## Protein content of human kidney allograft biopsies (FFPE) (1 to 249 of 2490)

Needle biopsies were taken from kidney transplant recipients with worsening graft function, proteinuria or blood in the urine, and stored as formalin-fixed, paraffin-embedded tissue. Pathologists graded each biopsy under the Banff criteria as no rejection, borderline rejection or acute T cell-mediated rejection, in which T cells infiltrate the graft. Here the biopsies are treated as one material, with proteins extracted after de-waxing and analysed by label-free mass spectrometry.

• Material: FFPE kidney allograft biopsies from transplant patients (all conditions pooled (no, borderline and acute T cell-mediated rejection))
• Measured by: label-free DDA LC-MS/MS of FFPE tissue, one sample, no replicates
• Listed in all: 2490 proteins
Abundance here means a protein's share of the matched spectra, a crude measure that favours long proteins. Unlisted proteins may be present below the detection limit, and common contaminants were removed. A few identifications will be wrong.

| Rank | Gene | Name | Share (%) |
| --- | --- | --- | --- |
| 1 | H4C1 | Histone H4 | 1.6 |
| 2 | ACTB | Actin, cytoplasmic 1 | 1.5 |
| 3 | HBB | Hemoglobin subunit beta | 1.1 |
| 4 | ALB | Albumin | 1 |
| 5 | VIM | Vimentin | 0.96 |
| 6 | COL6A3 | Collagen alpha-3(VI) chain | 0.84 |
| 7 | TUBB | Tubulin beta chain | 0.66 |
| 8 | HBA1 | Hemoglobin subunit alpha | 0.63 |
| 9 | ATP5F1B | ATP synthase F(1) complex subunit beta, mitochondrial | 0.61 |
| 10 | H2BC5 | Histone H2B type 1-D | 0.58 |
| 11 | ATP5F1A | ATP synthase F(1) complex subunit alpha, mitochondrial | 0.57 |
| 12 | ALDOB | Fructose-bisphosphate aldolase B | 0.57 |
| 13 | ENO1 | Alpha-enolase | 0.53 |
| 14 | LRP2 | Low-density lipoprotein receptor-related protein 2 | 0.5 |
| 15 | HSPG2 | Basement membrane-specific heparan sulfate proteoglycan core protein | 0.5 |
| 16 | HNRNPA2B1 | Heterogeneous nuclear ribonucleoproteins A2/B1 | 0.45 |
| 17 | TUBA1A | Tubulin alpha-1A chain | 0.41 |
| 18 | GAPDH | Glyceraldehyde-3-phosphate dehydrogenase | 0.4 |
| 19 | GSTA1 | Glutathione S-transferase A1 | 0.37 |
| 20 | CRYAB | Alpha-crystallin B chain | 0.37 |
| 21 | GLUD1 | Glutamate dehydrogenase 1, mitochondrial | 0.37 |
| 22 | HSPB1 | Heat shock protein beta-1 | 0.35 |
| 23 | ACTN4 | Alpha-actinin-4 | 0.35 |
| 24 | ALDH6A1 | Methylmalonate-semialdehyde/malonate-semialdehyde dehydrogenase [acylating], mitochondrial | 0.35 |
| 25 | RPS3 | Small ribosomal subunit protein uS3 | 0.33 |
| 26 | TPI1 | Triosephosphate isomerase | 0.32 |
| 27 | PKM | Pyruvate kinase PKM | 0.32 |
| 28 | ALDH2 | Aldehyde dehydrogenase, mitochondrial | 0.31 |
| 29 | H2AC18 | Histone H2A type 2-A | 0.3 |
| 30 | GATM | Glycine amidinotransferase, mitochondrial | 0.3 |
| 31 | ACO2 | Aconitate hydratase, mitochondrial | 0.3 |
| 32 | PCK2 | Phosphoenolpyruvate carboxykinase [GTP], mitochondrial | 0.29 |
| 33 | HSPA8 | Heat shock cognate 71 kDa protein | 0.29 |
| 34 | TAGLN2 | Transgelin-2 | 0.29 |
| 35 | ALDH4A1 | Delta-1-pyrroline-5-carboxylate dehydrogenase, mitochondrial | 0.29 |
| 36 | TAGLN | Transgelin | 0.28 |
| 37 | ASS1 | Argininosuccinate synthase | 0.28 |
| 38 | PEBP1 | Phosphatidylethanolamine-binding protein 1 | 0.28 |
| 39 | FLNA | Filamin-A | 0.28 |
| 40 | CNDP2 | Cytosolic non-specific dipeptidase | 0.27 |
| 41 | ACAA2 | 3-ketoacyl-CoA thiolase, mitochondrial | 0.27 |
| 42 | PGK1 | Phosphoglycerate kinase 1 | 0.26 |
| 43 | ANPEP | Aminopeptidase N | 0.26 |
| 44 | MDH2 | Malate dehydrogenase, mitochondrial | 0.26 |
| 45 | HSPD1 | 60 kDa heat shock protein, mitochondrial | 0.26 |
| 46 | KRT8 | Keratin, type II cytoskeletal 8 | 0.26 |
| 47 | ACY1 | Aminoacylase-1 | 0.25 |
| 48 | PRDX1 | Peroxiredoxin-1 | 0.25 |
| 49 | LDHB | L-lactate dehydrogenase B chain | 0.25 |
| 50 | ACTA2 | Actin, aortic smooth muscle | 0.24 |
| 51 | CTSD | Cathepsin D | 0.24 |
| 52 | ETFB | Electron transfer flavoprotein subunit beta | 0.24 |
| 53 | MSN | Moesin | 0.24 |
| 54 | LMNA | Prelamin-A/C | 0.24 |
| 55 | PRDX2 | Peroxiredoxin-2 | 0.24 |
| 56 | CUBN | Cubilin | 0.24 |
| 57 | ANXA5 | Annexin A5 | 0.24 |
| 58 | YWHAZ | 14-3-3 protein zeta/delta | 0.23 |
| 59 | HNRNPA1 | Heterogeneous nuclear ribonucleoprotein A1 | 0.23 |
| 60 | KRT18 | Keratin, type I cytoskeletal 18 | 0.23 |
| 61 | HNRNPK | Heterogeneous nuclear ribonucleoprotein K | 0.23 |
| 62 | IDH2 | Isocitrate dehydrogenase [NADP], mitochondrial | 0.22 |
| 63 | HSP90AA1 | Heat shock protein HSP 90-alpha | 0.22 |
| 64 | ACAT1 | Acetyl-CoA acetyltransferase, mitochondrial | 0.22 |
| 65 | BHMT | Betaine--homocysteine S-methyltransferase 1 | 0.22 |
| 66 | RPS27A | Ubiquitin-ribosomal protein eS31 fusion protein | 0.22 |
| 67 | PFN1 | Profilin-1 | 0.21 |
| 68 | CRYZ | Quinone oxidoreductase | 0.21 |
| 69 | ECH1 | Delta(3,5)-Delta(2,4)-dienoyl-CoA isomerase, mitochondrial | 0.21 |
| 70 | EEF1A1 | Elongation factor 1-alpha 1 | 0.21 |
| 71 | CBR1 | Carbonyl reductase [NADPH] 1 | 0.2 |
| 72 | TNC | Tenascin | 0.2 |
| 73 | ANXA6 | Annexin A6 | 0.2 |
| 74 | PDIA3 | Protein disulfide-isomerase A3 | 0.2 |
| 75 | ANXA4 | Annexin A4 | 0.2 |
| 76 | EHHADH | Peroxisomal bifunctional enzyme | 0.19 |
| 77 | FGA | Fibrinogen alpha chain | 0.19 |
| 78 | COL18A1 | Collagen alpha-1(XVIII) chain | 0.19 |
| 79 | CAT | Catalase | 0.19 |
| 80 | DPEP1 | Dipeptidase 1 | 0.19 |
| 81 | ATP6V1B2 | V-type proton ATPase subunit B, brain isoform | 0.19 |
| 82 | TKT | Transketolase | 0.19 |
| 83 | ACSM2A | Acyl-coenzyme A synthetase ACSM2A, mitochondrial | 0.19 |
| 84 | RPS3A | Small ribosomal subunit protein eS1 | 0.18 |
| 85 | APOA4 | Apolipoprotein A-IV | 0.18 |
| 86 | LAP3 | Cytosol aminopeptidase | 0.18 |
| 87 | HNRNPA3 | Heterogeneous nuclear ribonucleoprotein A3 | 0.18 |
| 88 | ACADM | Medium-chain specific acyl-CoA dehydrogenase, mitochondrial | 0.18 |
| 89 | ALDH1A1 | Aldehyde dehydrogenase 1A1 | 0.18 |
| 90 | GPI | Glucose-6-phosphate isomerase | 0.18 |
| 91 | TUFM | Elongation factor Tu, mitochondrial | 0.18 |
| 92 | VCP | Transitional endoplasmic reticulum ATPase | 0.18 |
| 93 | AKR1A1 | Aldo-keto reductase family 1 member A1 | 0.18 |
| 94 | ALDOA | Fructose-bisphosphate aldolase A | 0.18 |
| 95 | RBP4 | Retinol-binding protein 4 | 0.18 |
| 96 | HSPE1 | 10 kDa heat shock protein, mitochondrial | 0.18 |
| 97 | ETFA | Electron transfer flavoprotein subunit alpha, mitochondrial | 0.17 |
| 98 | HSPA5 | Endoplasmic reticulum chaperone BiP | 0.17 |
| 99 | P0DOX5 | Immunoglobulin gamma-1 heavy chain | 0.17 |
| 100 | C3 | Complement C3 | 0.17 |
| 101 | HSP90B1 | Endoplasmin | 0.17 |
| 102 | ANXA2 | Annexin A2 | 0.17 |
| 103 | ACADVL | Very long-chain specific acyl-CoA dehydrogenase, mitochondrial | 0.17 |
| 104 | PRDX6 | Peroxiredoxin-6 | 0.17 |
| 105 | SUCLG2 | Succinate--CoA ligase [GDP-forming] subunit beta, mitochondrial | 0.17 |
| 106 | GANAB | Neutral alpha-glucosidase AB | 0.16 |
| 107 | RAB11B | Ras-related protein Rab-11B | 0.16 |
| 108 | ECHS1 | Enoyl-CoA hydratase, mitochondrial | 0.16 |
| 109 | BGN | Biglycan | 0.16 |
| 110 | PHB1 | Prohibitin 1 | 0.16 |
| 111 | RACK1 | Small ribosomal subunit protein RACK1 | 0.16 |
| 112 | APOA1 | Apolipoprotein A-I | 0.16 |
| 113 | RPSA | Small ribosomal subunit protein uS2 | 0.16 |
| 114 | COL6A1 | Collagen alpha-1(VI) chain | 0.16 |
| 115 | DECR1 | 2,4-dienoyl-CoA reductase [(3E)-enoyl-CoA-producing], mitochondrial | 0.16 |
| 116 | CLTC | Clathrin heavy chain 1 | 0.16 |
| 117 | HSPA9 | Stress-70 protein, mitochondrial | 0.16 |
| 118 | PPIA | Peptidyl-prolyl cis-trans isomerase A | 0.16 |
| 119 | IGKC | Immunoglobulin kappa constant | 0.16 |
| 120 | TINAGL1 | Tubulointerstitial nephritis antigen-like | 0.16 |
| 121 | UBA1 | Ubiquitin-like modifier-activating enzyme 1 | 0.16 |
| 122 | FTCD | Formimidoyltransferase-cyclodeaminase | 0.16 |
| 123 | SRSF1 | Serine/arginine-rich splicing factor 1 | 0.16 |
| 124 | ATP6V1A | V-type proton ATPase catalytic subunit A | 0.16 |
| 125 | TGFBI | Transforming growth factor-beta-induced protein ig-h3 | 0.15 |
| 126 | DPP4 | Dipeptidyl peptidase 4 | 0.15 |
| 127 | EEF2 | Elongation factor 2 | 0.15 |
| 128 | HSPA1B | Heat shock 70 kDa protein 1B | 0.15 |
| 129 | YWHAE | 14-3-3 protein epsilon | 0.15 |
| 130 | LYZ | Lysozyme C | 0.15 |
| 131 | FN1 | Fibronectin | 0.15 |
| 132 | PCCB | Propionyl-CoA carboxylase beta chain, mitochondrial | 0.15 |
| 133 | PHB2 | Prohibitin-2 | 0.15 |
| 134 | NHERF1 | Na(+)/H(+) exchange regulatory cofactor NHE-RF1 | 0.15 |
| 135 | FGB | Fibrinogen beta chain | 0.15 |
| 136 | CALR | Calreticulin | 0.15 |
| 137 | ATP5PO | ATP synthase peripheral stalk subunit OSCP, mitochondrial | 0.15 |
| 138 | P4HB | Protein disulfide-isomerase | 0.15 |
| 139 | PNP | Purine nucleoside phosphorylase | 0.15 |
| 140 | ABAT | 4-aminobutyrate aminotransferase, mitochondrial | 0.14 |
| 141 | HNRNPM | Heterogeneous nuclear ribonucleoprotein M | 0.14 |
| 142 | CMBL | Carboxymethylenebutenolidase homolog | 0.14 |
| 143 | RPS19 | Small ribosomal subunit protein eS19 | 0.14 |
| 144 | AIFM1 | Apoptosis-inducing factor 1, mitochondrial | 0.14 |
| 145 | AMBP | Protein AMBP | 0.14 |
| 146 | PRELP | Prolargin | 0.14 |
| 147 | HADHB | Trifunctional enzyme subunit beta, mitochondrial | 0.14 |
| 148 | DCXR | L-xylulose reductase | 0.14 |
| 149 | SLC25A5 | ADP/ATP translocase 2 | 0.14 |
| 150 | UQCRC2 | Cytochrome b-c1 complex subunit 2, mitochondrial | 0.14 |
| 151 | GPX3 | Glutathione peroxidase 3 | 0.14 |
| 152 | EMILIN1 | EMILIN-1 | 0.14 |
| 153 | LDHA | L-lactate dehydrogenase A chain | 0.14 |
| 154 | HADHA | Trifunctional enzyme subunit alpha, mitochondrial | 0.14 |
| 155 | GSN | Gelsolin | 0.14 |
| 156 | FTL | Ferritin light chain | 0.14 |
| 157 | FBP1 | Fructose-1,6-bisphosphatase 1 | 0.14 |
| 158 | PC | Pyruvate carboxylase, mitochondrial | 0.14 |
| 159 | TTR | Transthyretin | 0.14 |
| 160 | AK4 | Adenylate kinase 4, mitochondrial | 0.14 |
| 161 | VCL | Vinculin | 0.14 |
| 162 | LCP1 | Plastin-2 | 0.14 |
| 163 | ARF3 | ADP-ribosylation factor 3 | 0.13 |
| 164 | SHMT1 | Serine hydroxymethyltransferase, cytosolic | 0.13 |
| 165 | SERPINA1 | Alpha-1-antitrypsin | 0.13 |
| 166 | TF | Serotransferrin | 0.13 |
| 167 | PCCA | Propionyl-CoA carboxylase alpha chain, mitochondrial | 0.13 |
| 168 | C4B | Complement C4-B | 0.13 |
| 169 | ALDH7A1 | Alpha-aminoadipic semialdehyde dehydrogenase | 0.13 |
| 170 | ANXA1 | Annexin A1 | 0.13 |
| 171 | PCK1 | Phosphoenolpyruvate carboxykinase, cytosolic [GTP] | 0.13 |
| 172 | SORD | Sorbitol dehydrogenase | 0.13 |
| 173 | H3C1 | Histone H3.1 | 0.13 |
| 174 | GOT1 | Aspartate aminotransferase, cytoplasmic | 0.13 |
| 175 | NDUFS1 | NADH-ubiquinone oxidoreductase 75 kDa subunit, mitochondrial | 0.13 |
| 176 | HSD17B10 | 3-hydroxyacyl-CoA dehydrogenase type-2 | 0.13 |
| 177 | ACTR3 | Actin-related protein 3 | 0.13 |
| 178 | SELENBP1 | Methanethiol oxidase | 0.13 |
| 179 | COL6A2 | Collagen alpha-2(VI) chain | 0.13 |
| 180 | PGAM1 | Phosphoglycerate mutase 1 | 0.13 |
| 181 | DDX17 | Probable ATP-dependent RNA helicase DDX17 | 0.13 |
| 182 | RPS4X | Small ribosomal subunit protein eS4, X isoform | 0.12 |
| 183 | RPS18 | Small ribosomal subunit protein uS13 | 0.12 |
| 184 | NME2 | Nucleoside diphosphate kinase B | 0.12 |
| 185 | FABP1 | Fatty acid-binding protein, liver | 0.12 |
| 186 | SDHA | Succinate dehydrogenase [ubiquinone] flavoprotein subunit, mitochondrial | 0.12 |
| 187 | GDI2 | Rab GDP dissociation inhibitor beta | 0.12 |
| 188 | AGMAT | Guanidino acid hydrolase, mitochondrial | 0.12 |
| 189 | SFPQ | Splicing factor, proline- and glutamine-rich | 0.12 |
| 190 | TST | Thiosulfate sulfurtransferase | 0.12 |
| 191 | ACO1 | Cytoplasmic aconitate hydratase | 0.12 |
| 192 | UMOD | Uromodulin | 0.12 |
| 193 | CALM3 | Calmodulin-3 | 0.12 |
| 194 | GGT1 | Glutathione hydrolase 1 proenzyme | 0.12 |
| 195 | MYL6 | Myosin light polypeptide 6 | 0.12 |
| 196 | GGT5 | Glutathione hydrolase 5 proenzyme | 0.12 |
| 197 | BBOX1 | Gamma-butyrobetaine dioxygenase | 0.12 |
| 198 | UQCRC1 | Cytochrome b-c1 complex subunit 1, mitochondrial | 0.12 |
| 199 | PDIA6 | Protein disulfide-isomerase A6 | 0.12 |
| 200 | MME | Neprilysin | 0.12 |
| 201 | KRT19 | Keratin, type I cytoskeletal 19 | 0.12 |
| 202 | DDC | Aromatic-L-amino-acid decarboxylase | 0.12 |
| 203 | LUM | Lumican | 0.12 |
| 204 | DDAH1 | N(G),N(G)-dimethylarginine dimethylaminohydrolase 1 | 0.12 |
| 205 | RPS2 | Small ribosomal subunit protein uS5 | 0.11 |
| 206 | CLIC1 | Chloride intracellular channel protein 1 | 0.11 |
| 207 | AK3 | GTP:AMP phosphotransferase AK3, mitochondrial | 0.11 |
| 208 | TKFC | Triokinase/FMN cyclase | 0.11 |
| 209 | RPS11 | Small ribosomal subunit protein uS17 | 0.11 |
| 210 | OGDH | 2-oxoglutarate dehydrogenase complex component E1 | 0.11 |
| 211 | ALDH1B1 | Aldehyde dehydrogenase X, mitochondrial | 0.11 |
| 212 | CA2 | Carbonic anhydrase 2 | 0.11 |
| 213 | RPS9 | Small ribosomal subunit protein uS4 | 0.11 |
| 214 | MDH1 | Malate dehydrogenase, cytoplasmic | 0.11 |
| 215 | PBLD | Phenazine biosynthesis-like domain-containing protein | 0.11 |
| 216 | C11orf54 | Ester hydrolase C11orf54 | 0.11 |
| 217 | HNRNPU | Heterogeneous nuclear ribonucleoprotein U | 0.11 |
| 218 | CORO1A | Coronin-1A | 0.11 |
| 219 | TALDO1 | Transaldolase | 0.11 |
| 220 | YWHAB | 14-3-3 protein beta/alpha | 0.11 |
| 221 | PCBP1 | Poly(rC)-binding protein 1 | 0.11 |
| 222 | IGHA1 | Immunoglobulin heavy constant alpha 1 | 0.11 |
| 223 | FGG | Fibrinogen gamma chain | 0.11 |
| 224 | SERPINA3 | Alpha-1-antichymotrypsin | 0.11 |
| 225 | RAB1A | Ras-related protein Rab-1A | 0.11 |
| 226 | HIBCH | 3-hydroxyisobutyryl-CoA hydrolase, mitochondrial | 0.11 |
| 227 | MYL12B | Myosin regulatory light chain 12B | 0.11 |
| 228 | GOT2 | Aspartate aminotransferase, mitochondrial | 0.1 |
| 229 | RPS8 | Small ribosomal subunit protein eS8 | 0.1 |
| 230 | LAMA5 | Laminin subunit alpha-5 | 0.1 |
| 231 | OGN | Mimecan | 0.1 |
| 232 | GSTP1 | Glutathione S-transferase P | 0.1 |
| 233 | H1-3 | Histone H1.3 | 0.1 |
| 234 | VTN | Vitronectin | 0.1 |
| 235 | ALDH9A1 | 4-trimethylaminobutyraldehyde dehydrogenase | 0.1 |
| 236 | GLYAT | Glycine N-acyltransferase | 0.1 |
| 237 | EZR | Ezrin | 0.1 |
| 238 | PRDX5 | Peroxiredoxin-5, mitochondrial | 0.1 |
| 239 | RPL6 | Large ribosomal subunit protein eL6 | 0.1 |
| 240 | TUBB4B | Tubulin beta-4B chain | 0.1 |
| 241 | APOE | Apolipoprotein E | 0.1 |
| 242 | RAB14 | Ras-related protein Rab-14 | 0.1 |
| 243 | PARK7 | Parkinson disease protein 7 | 0.1 |
| 244 | GPD1 | Glycerol-3-phosphate dehydrogenase [NAD(+)], cytoplasmic | 0.1 |
| 245 | CRYL1 | Lambda-crystallin homolog | 0.099 |
| 246 | AK2 | Adenylate kinase 2, mitochondrial | 0.098 |
| 247 | IDH1 | Isocitrate dehydrogenase [NADP] cytoplasmic | 0.098 |
| 248 | EIF4A2 | Eukaryotic initiation factor 4A-II | 0.098 |
| 249 | RPL13 | Large ribosomal subunit protein eL13 | 0.098 |

Alongside histones, actin and other abundant structural proteins, the list carries clear proximal tubule signatures: the endocytic receptor megalin (LRP2), aldolase B, glycine amidinotransferase (GATM), mitochondrial PEPCK (PCK2), argininosuccinate synthase and aminopeptidase N. Hemoglobin chains and albumin rank high because the biopsy cores contain blood and plasma. Collagen VI, perlecan (HSPG2), vimentin and smooth muscle actin point to interstitium, basement membranes and vessels within the cores.